Title: LOC106612146 – C4b-binding protein alpha chain-like isoform X1, Salmo salar [A0ABM3FA09]

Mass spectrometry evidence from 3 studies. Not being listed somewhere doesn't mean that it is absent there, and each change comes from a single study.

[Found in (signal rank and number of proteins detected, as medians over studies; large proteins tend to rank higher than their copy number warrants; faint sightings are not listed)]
blood plasma | #120 of 370 (1 study)
blood serum | #140 of 440 (1 study)
pituitary gland | #5900 of 9400 (1 study)